**tomm40l Mitochondrial import receptor subunit TOM40B, Danio rerio [Q6NWH3]**

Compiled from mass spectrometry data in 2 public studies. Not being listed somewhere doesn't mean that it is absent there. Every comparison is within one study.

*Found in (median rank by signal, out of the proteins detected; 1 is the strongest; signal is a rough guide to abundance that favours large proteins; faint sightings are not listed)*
* larval trunk | rank 2100 of 5700 (1 study)
* PAC2 cells | rank 3200 of 6400 (1 study)

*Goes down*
* day 28 (late stationary phase) vs day 4 (early exponential phase) — zebrafish PAC2 embryonic cell line cultured cells — 1.9× (n=3)
* day 18 (early stationary phase) vs day 7 (mid-exponential phase) — zebrafish PAC2 embryonic cell line cultured cells — 1.5× (n=3)